**ACSS1 (Acetyl-coenzyme A synthetase), Cavia porcellus**

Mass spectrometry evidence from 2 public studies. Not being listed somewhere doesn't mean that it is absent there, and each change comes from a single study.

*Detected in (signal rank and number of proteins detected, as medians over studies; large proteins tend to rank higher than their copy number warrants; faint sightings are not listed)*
- choroid	#3600 of 6700 (1 study)
- sclera	#4100 of 6100 (1 study)

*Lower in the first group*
- aortic constriction plus isoproterenol heart failure vs sham control — left ventricle free wall of guinea pig hearts — 1.6x (n=4)